TGGT1_310180, Transmembrane protein in Toxoplasma gondii

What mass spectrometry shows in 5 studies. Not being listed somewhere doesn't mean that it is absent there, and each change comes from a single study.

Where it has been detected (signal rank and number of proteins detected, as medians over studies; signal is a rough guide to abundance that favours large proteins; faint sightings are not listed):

  tachyzoites	#1700 of 4400 (3 studies, 1100 to 2700)
  cultured cells	#1800 of 2600 (1 study)

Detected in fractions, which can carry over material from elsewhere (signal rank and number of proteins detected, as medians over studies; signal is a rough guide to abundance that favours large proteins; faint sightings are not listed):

  tachyzoites, cytoskeleton	#280 of 980 (1 study)